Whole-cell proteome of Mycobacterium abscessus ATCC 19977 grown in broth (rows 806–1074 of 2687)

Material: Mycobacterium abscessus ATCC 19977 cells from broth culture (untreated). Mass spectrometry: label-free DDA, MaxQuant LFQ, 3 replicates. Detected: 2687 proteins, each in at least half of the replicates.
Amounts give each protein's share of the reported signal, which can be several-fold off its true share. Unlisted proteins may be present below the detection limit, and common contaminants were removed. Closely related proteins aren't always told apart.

- MAB_4548 (Probable O-methyltransferase) — 0.021%
- pdxT (Pyridoxal 5'-phosphate synthase subunit PdxT) — 0.021%
- MAB_4145 (Alpha,alpha-trehalose-phosphate synthase (ADP-forming)) — 0.021%
- MAB_2671 (Deazaflavin-dependent nitroreductase family protein) — 0.021%
- MAB_4264c (Secreted protein) — 0.021%
- MAB_0924c (Putative organic hydroperoxide resistance protein/OsmC-like protein) — 0.021%
- MAB_1662c (Assimilatory sulfite reductase (ferredoxin)) — 0.021%
- MAB_0732c (Peroxynitrite isomerase) — 0.021%
- rnj (Ribonuclease J) — 0.021%
- MAB_0151c (Septum_form domain-containing protein) — 0.021%
- MAB_2222c (Probable peptidase) — 0.021%
- MAB_0883c (DUF3071 domain-containing protein) — 0.021%
- pyrC (Dihydroorotase) — 0.021%
- MAB_1524c (CBS domain-containing protein) — 0.021%
- MAB_4444 (Enoyl-CoA hydratase 2) — 0.021%
- MAB_2867 (Zinc metallopeptidase) — 0.021%
- MAB_3512 (Putative glutaredoxin-like protein) — 0.021%
- MAB_1010c (Putative MCE family protein) — 0.021%
- MAB_0935c (Putative fatty-acid--CoA ligase FadD) — 0.021%
- aroB (3-dehydroquinate synthase) — 0.021%
- MAB_4589c (Putative phosphotransferase) — 0.02%
- MAB_1252 (DUF4245 domain-containing protein) — 0.02%
- MAB_2170 (Proteasome accessory factor PafA2) — 0.02%
- MAB_2369 (Hypothetical segregation and condensation protein B) — 0.02%
- MAB_0750 (Putative oxidoreductase) — 0.02%
- deoC (Deoxyribose-phosphate aldolase) — 0.02%
- MAB_3671c (Probable thymidine phosphorylase DeoA) — 0.02%
- MAB_4402 (Heat shock protein Hsp20) — 0.02%
- argB (Acetylglutamate kinase) — 0.02%
- ddl (D-alanine--D-alanine ligase) — 0.02%
- MAB_4577c (NAD(P) transhydrogenase subunit beta) — 0.02%
- MAB_4112c (Putative glycosyltransferase GtfA) — 0.02%
- MAB_2978 (Arabinosyltransferase AftC) — 0.02%
- MAB_0463c (Probable oxidase (Copper-binding protein)) — 0.02%
- MAB_1179c (Uncharacterized protein) — 0.02%
- purE (N5-carboxyaminoimidazole ribonucleotide mutase) — 0.02%
- MAB_0877c (SRPBCC family protein) — 0.02%
- MAB_3090c (Dihydrofolate reductase) — 0.02%
- pyrE (Orotate phosphoribosyltransferase) — 0.02%
- bioB (Biotin synthase) — 0.02%
- MAB_1727c (Bacteriophage protein) — 0.02%
- rpe (Ribulose-phosphate 3-epimerase) — 0.02%
- MAB_4525 (YceI domain-containing protein) — 0.02%
- MAB_0109c (Putative copper resistance protein, CopC family) — 0.02%
- MAB_0413 (Putative endoribonuclease) — 0.02%
- pheS (Phenylalanine--tRNA ligase alpha subunit) — 0.02%
- MAB_2878c (SBP_bac_5 domain-containing protein) — 0.02%
- MAB_2203 (Putative_PNPOx domain-containing protein) — 0.02%
- MAB_2348 (Possible long-chain acyl-CoA synthase) — 0.02%
- MAB_0572 (Uncharacterized tRNA/rRNA methyltransferase MAB_0572) — 0.02%
- MAB_3016c (Bac_luciferase domain-containing protein) — 0.02%
- MAB_2102 (Probable peptidase) — 0.02%
- MAB_0983c (Probable alcohol dehydrogenase, zinc-containing) — 0.02%
- MAB_1955c (DUF3043 domain-containing protein) — 0.02%
- hisF (Imidazole glycerol phosphate synthase subunit HisF) — 0.02%
- MAB_3267c (Pyruvate carboxylase) — 0.019%
- MAB_4140 (Activator of Hsp90 ATPase homologue 1/2-like C-terminal domain-containing protein) — 0.019%
- MAB_1366c (Iron-sulfur cluster carrier protein) — 0.019%
- ispG (4-hydroxy-3-methylbut-2-en-1-yl diphosphate synthase (flavodoxin)) — 0.019%
- clpX (ATP-dependent Clp protease ATP-binding subunit ClpX) — 0.019%
- MAB_3192c (Putative glycosyl hydrolase (Beta-glucosidase)) — 0.019%
- MAB_3756c (Putative FtsK/SpoIIIE family protein) — 0.019%
- hisH (Imidazole glycerol phosphate synthase subunit HisH) — 0.019%
- MAB_4328c (Putative S-adenosyl-L-methionine-dependent methyltransferase MAB_4328c) — 0.019%
- MAB_1312 (Beta-lactamase-like) — 0.019%
- MAB_4559 (Putative long-chain-fatty-acid CoA ligase) — 0.019%
- MAB_4281c (ATPase) — 0.019%
- MAB_2881c (Preprotein translocase subunit YajC) — 0.019%
- MAB_3647c (Probable transcriptional regulatory protein) — 0.019%
- MAB_0964 (Kanamycin biosynthetic protein) — 0.019%
- MAB_3600c (Putative cation transporter) — 0.019%
- MAB_0630 (CbiA domain-containing protein) — 0.019%
- MAB_2835 (Deazaflavin-dependent nitroreductase family protein) — 0.019%
- leuS (Leucine--tRNA ligase) — 0.019%
- thiC (Phosphomethylpyrimidine synthase) — 0.019%
- MAB_4599c (Putative Mce family protein) — 0.019%
- MAB_p20c (Cobyrinic acid a,c-diamine synthase or chromosome partitioning protein ParA) — 0.019%
- MAB_3748 (Putative luciferase-like oxidoreductase) — 0.019%
- trpA (Tryptophan synthase alpha chain) — 0.019%
- MAB_1006c (Putative MCE family protein) — 0.019%
- rnc (Ribonuclease 3) — 0.019%
- MAB_4601c (Putative YrbE family protein) — 0.019%
- MAB_2356 (TPR_5 domain-containing protein) — 0.019%
- MAB_3223c (Signal peptidase I) — 0.018%
- glmS (Glutamine--fructose-6-phosphate aminotransferase [isomerizing]) — 0.018%
- MAB_3785c (Probable conserved lipoprotein LppF) — 0.018%
- MAB_0032 (Glutamine amidotransferase of anthranilate synthase component II (PabA)) — 0.018%
- MAB_2311 (Probable peptidase) — 0.018%
- hemL (Glutamate-1-semialdehyde 2,1-aminomutase) — 0.018%
- MAB_1960c (Probable asparagine synthetase AsnB) — 0.018%
- cpfC (Coproporphyrin III ferrochelatase) — 0.018%
- MAB_2070c (Putative transcriptional regulator) — 0.018%
- pafA (Pup--protein ligase) — 0.018%
- MAB_4104 (Putative glycosyltransferase GtfB) — 0.018%
- MAB_0932c (Putative citrate synthase CitA) — 0.018%
- MAB_4245c (Biotin carboxylase) — 0.018%
- MAB_0902 (Probable beta-ketoadipyl-CoA thiolase) — 0.018%
- MAB_4060 (Putative short chain dehydrogenase/reductase) — 0.018%
- polA (DNA polymerase I) — 0.018%
- MAB_4213c (Probable lipoprotein aminopeptidase LpqL) — 0.018%
- MAB_3656c (Probable dihydrolipoamide dehydrogenase LpdA) — 0.018%
- MAB_1469 (Glycogen phosphorylase) — 0.018%
- MAB_3225 (Putative lipoprotein LppW) — 0.018%
- MAB_2725c (DUF58 domain-containing protein) — 0.018%
- MAB_2749c (Putative FeS assembly protein SufB) — 0.018%
- MAB_2181c (Putative amidase) — 0.018%
- MAB_4156c (Putative short chain dehydrogenase/reductase) — 0.018%
- MAB_4458c (Putative secreted hydrolase) — 0.018%
- MAB_3549c (Putative oxidoreductase) — 0.018%
- MAB_1199 (Threonine ammonia-lyase) — 0.018%
- MAB_0929 (p-aminobenzoate N-oxygenase AurF) — 0.018%
- MAB_2782c (Putative gluconeogenesis factor) — 0.018%
- MAB_1872c (DoxX family protein) — 0.018%
- MAB_2367 (AAA_31 domain-containing protein) — 0.018%
- MAB_2757 (Probable quinone reductase Qor) — 0.018%
- panB (3-methyl-2-oxobutanoate hydroxymethyltransferase) — 0.018%
- rsfS (Ribosomal silencing factor RsfS) — 0.018%
- dcd (dCTP deaminase, dUMP-forming) — 0.018%
- MAB_4226c (Phosphate acetyltransferase) — 0.018%
- MAB_2252 (Glyoxalase-like domain) — 0.018%
- MAB_3026c (DUF3039 domain-containing protein) — 0.018%
- MAB_4634c (Putative TetR-family transcriptional regulator) — 0.018%
- MAB_0404c (Putative acetyltransferase) — 0.018%
- MAB_1053c (Chorismate mutase domain-containing protein) — 0.018%
- MAB_1641 (Putative oxidoreductase) — 0.018%
- lexA (LexA repressor) — 0.018%
- MAB_3181 (Probable lipoprotein LppI) — 0.018%
- MAB_4665c (Putative short-chain dehydrogenase/reductase) — 0.018%
- MAB_0250 (Hypothetical GMC-type oxidoreductase) — 0.017%
- MAB_3417c (Probable NADPH-dependent FMN reductase) — 0.017%
- MAB_3143c (Uroporphyrinogen-III C-methyltransferase) — 0.017%
- MAB_3625c (Conserved hypothetical transmembrane protein) — 0.017%
- MAB_3384c (Putative ABC transporter, ATP-binding protein) — 0.017%
- MAB_1342 (Probable fatty-acid-CoA ligase FadD) — 0.017%
- MAB_1906 (Pyridoxamine 5-phosphate oxidase-related) — 0.017%
- MAB_0107c (4-hydroxy-4-methyl-2-oxoglutarate aldolase) — 0.017%
- MAB_1912c (VOC domain-containing protein) — 0.017%
- MAB_1318c (Probable catechol-o-methyltransferase) — 0.017%
- MAB_1009c (Putative MCE family protein) — 0.017%
- MAB_2154c (Thioesterase-like superfamily protein) — 0.017%
- MAB_0579c (Putative transcriptional regulator, TetR family) — 0.017%
- MAB_1394c (EcsC family protein) — 0.017%
- MAB_4206 (Putative amino acid transporter) — 0.017%
- MAB_2365 (Hypothetical MutT/nudix family protein) — 0.017%
- MAB_4603c (Probable oxidoreductase) — 0.017%
- MAB_0035c (Probable penicillin-binding protein PbpA) — 0.017%
- MAB_0266c (Probable prephenate dehydrogenase TyrA) — 0.017%
- MAB_0383c (Putative transcriptional regulator, PadR-like) — 0.017%
- MAB_1996 (Conserved hypothetical transmembrane protein) — 0.017%
- MAB_4353 (4HBT domain-containing protein) — 0.017%
- MAB_2355c (Antibiotic resistance protein MAB_2355c) — 0.017%
- MAB_0378 (Probable lipid-transfer protein Ltp1/thiolase) — 0.017%
- MAB_3501 (Hydrolase) — 0.017%
- MAB_2719c (NfeD domain-containing protein) — 0.017%
- MAB_4077 (DUF2993 domain-containing protein) — 0.017%
- purT (Formate-dependent phosphoribosylglycinamide formyltransferase) — 0.017%
- MAB_4438 (Hydrolase_4 domain-containing protein) — 0.017%
- MAB_4557c (LemA family protein) — 0.017%
- MAB_3641 (Sulfurtransferase) — 0.017%
- hrcA (Heat-inducible transcription repressor HrcA) — 0.017%
- MAB_3740c (Glutamate decarboxylase) — 0.017%
- MAB_0185c (Probable arabinosyltransferase B) — 0.017%
- MAB_4866c (Uncharacterized protein) — 0.017%
- MAB_3122 (Putative acyl-CoA dehydrogenase) — 0.017%
- MAB_3592c (Putative medium-chain acyl-CoA ligase) — 0.017%
- MAB_2729c (Uncharacterized protein) — 0.017%
- MAB_2271c (Lipoprotein) — 0.017%
- MAB_2092 (Nucleotidyltransferase) — 0.017%
- MAB_0353 (PknH_C domain-containing protein) — 0.017%
- MAB_4115c (Putative membrane protein, MmpL) — 0.017%
- MAB_2325 (Putative short-chain dehydrogenase/reductase) — 0.017%
- MAB_1175 (Probable 4-hydroxybutyrate CoA-transferase AbfT) — 0.017%
- MAB_4084c (Possible transcriptional regulator) — 0.017%
- MAB_1718 (Peptidase U62, modulator of DNA gyrase) — 0.017%
- MAB_1241c (CsbD domain-containing protein) — 0.017%
- MAB_0189c (Probable arabinosyltransferase C) — 0.016%
- MAB_1408c (Putative short-chain dehydrogenase/reductase) — 0.016%
- MAB_4600c (Putative YrbE family protein) — 0.016%
- gpsA (Glycerol-3-phosphate dehydrogenase) — 0.016%
- MAB_1604 (Probable folylpolyglutamate synthase FolC) — 0.016%
- MAB_0539 (Conserved hypothetical transmembrane protein) — 0.016%
- MAB_0389c (Putative regulatory protein) — 0.016%
- MAB_4283c (Dynamin_N domain-containing protein) — 0.016%
- MAB_3377 (Nitroreductase) — 0.016%
- MAB_0696c (Lactamase_B domain-containing protein) — 0.016%
- MAB_1927 (Putative sensor-type histidine kinase PrrB) — 0.016%
- MAB_0904 (Putative 3-hydroxyacyl-CoA dehydrogenase) — 0.016%
- MAB_2665c (Inositol-phosphate phosphatase) — 0.016%
- trpD (Anthranilate phosphoribosyltransferase) — 0.016%
- MAB_3634c (Putative gluconate permease) — 0.016%
- MAB_4522c (Possible epoxide hydrolase EphF) — 0.016%
- MAB_2161c (Hypothetical low molecular weight antigen Mtb12) — 0.016%
- MAB_2579 (Glutathione peroxidase) — 0.016%
- MAB_2129 (Methionine synthase) — 0.016%
- MAB_1302 (ENDO3c domain-containing protein) — 0.016%
- MAB_4594c (Putative Mce family protein) — 0.016%
- MAB_0896c (Putative pyruvate dehydrogenase E1 component,beta subunit) — 0.016%, seen in 2 of 3
- hemE (Uroporphyrinogen decarboxylase) — 0.016%
- ndk (Nucleoside diphosphate kinase) — 0.016%
- MAB_3583c (Ribosom_S30AE_C domain-containing protein) — 0.016%, seen in 2 of 3
- MAB_2290 (Probable transcriptional regulator, TetR) — 0.016%
- MAB_3938 (Putative Clp protease subunit) — 0.016%
- MAB_0982c (Putative acyl-CoA hydrolase/thioesterase) — 0.016%
- MAB_2594 (Uncharacterized protein) — 0.016%
- MAB_1667 (Ribosomal RNA small subunit methyltransferase E) — 0.016%
- MAB_4711 (Epimerase domain-containing protein) — 0.016%
- MAB_4486 (3-hydroxyisobutyrate dehydrogenase) — 0.016%
- MAB_1917 (Diacylglycerol O-acyltransferase) — 0.016%
- MAB_2091 (PNPLA domain-containing protein) — 0.016%
- MAB_1307c (Putative pterin-4-alpha-carbinolamine dehydratase) — 0.016%
- hisI (Phosphoribosyl-AMP cyclohydrolase) — 0.016%
- MAB_0938c (Probable conserved polyketide synthase associated protein PapA3) — 0.016%
- der (GTPase Der) — 0.016%
- MAB_1657c (Zinc transporter permease) — 0.016%, seen in 2 of 3
- MAB_3133c (Flavohemoprotein) — 0.016%
- dnaA (Chromosomal replication initiator protein DnaA) — 0.016%
- acpS (Holo-[acyl-carrier-protein] synthase) — 0.016%
- MAB_1623 (Probable phosphoglycerate mutase) — 0.016%
- MAB_3272c (Probable cutinase Cut1) — 0.016%
- MAB_2586 (Putative transcription antitermination regulator) — 0.016%
- MAB_2987 (Outer membrane receptor protein) — 0.016%
- MAB_4274c (Lipoprotein) — 0.016%
- MAB_1419c (Putative phosphoglycerate/bisphosphoglycerate mutase) — 0.016%
- MAB_1480 (Probable cysteine synthase) — 0.016%
- MAB_4255 (VTT domain-containing protein) — 0.015%
- MAB_1340 (Cytokinin riboside 5-monophosphate phosphoribohydrolase) — 0.015%
- MAB_3839c (Putative transcriptional regulator, AsnC family) — 0.015%
- MAB_3879 (PI3K/PI4K catalytic domain-containing protein) — 0.015%
- MAB_3928c (Probable polyprenyl-diphosphate synthase GrcC1) — 0.015%
- MAB_1235 (CalR9 protein) — 0.015%
- MAB_0961c (Methyltransf_25 domain-containing protein) — 0.015%
- MAB_3494c (Cupin type-2 domain-containing protein) — 0.015%
- MAB_0729c (DUF3073 domain-containing protein) — 0.015%
- MAB_2412c (Probable IMP dehydrogenase family protein) — 0.015%
- MAB_0125c (S-adenosyl-L-methionine-dependent methyltransferase) — 0.015%
- MAB_3257c (Metal-binding protein, possibly nucleic-acid binding protein) — 0.015%
- MAB_1984 (Probable 1-acylglycerol-3-phosphate O-acyltransferase) — 0.015%
- MAB_1007c (Putative MCE family protein) — 0.015%
- MAB_1341 (Cytokinin riboside 5-monophosphate phosphoribohydrolase) — 0.015%
- MAB_2115 (Probable inositol monophosphatase CysQ) — 0.015%
- murC (UDP-N-acetylmuramate--L-alanine ligase) — 0.015%
- MAB_2314c (Beta-lactamase-like) — 0.015%
- htpX (Protease HtpX homolog) — 0.015%
- MAB_1176c (DUF3060 domain-containing protein) — 0.015%, seen in 2 of 3
- MAB_2583c (Putative transcription regulator, AraC family) — 0.015%
- MAB_3699c (Non-specific serine/threonine protein kinase) — 0.015%
- MAB_3296 (Putative_PNPOx domain-containing protein) — 0.015%
- MAB_0879 (Putative HTH-type transcriptional regulator MarR) — 0.015%
- MAB_0621c (Enoyl-CoA hydratase 2) — 0.015%
- MAB_0363c (Glutamine-fructose-6-phosphate transaminase) — 0.015%
- MAB_4394 (AHS2 domain-containing protein) — 0.015%
- MAB_2379 (Hypothetical lipoprotein LpqH) — 0.015%
- moaC (Cyclic pyranopterin monophosphate synthase) — 0.015%
- MAB_2359 (Cytotoxin/haemolysin homologue TlyA) — 0.015%
- MAB_1004c (DUF3329 domain-containing protein) — 0.015%
- thyX (Flavin-dependent thymidylate synthase) — 0.015%
- menB (1,4-dihydroxy-2-naphthoyl-CoA synthase) — 0.015%
- MAB_4691c (Phenyloxazoline synthase MbtB) — 0.015%
- MAB_4598c (Putative Mce family protein) — 0.015%
- dnaX (DNA polymerase III subunit gamma/tau) — 0.015%
- MAB_3312 (Putative transcriptional regulator, TetR family) — 0.015%
- MAB_4202c (Putative regulatory protein) — 0.015%
- MAB_1375 (Probable sugar ABC transporter, ATP-binding protein SugC) — 0.015%
- MAB_4239 (Putative pyridoxamine 5-phosphate oxidase) — 0.015%
- MAB_2391 (ABC1 domain-containing protein) — 0.015%
- MAB_3105c (Hypothetical protease) — 0.015%
- MAB_1670 (CBS domain-containing protein) — 0.015%
- MAB_4412c (Putative decarboxylase) — 0.015%
- MAB_2559c (Peptidyl-prolyl cis-trans isomerase) — 0.015%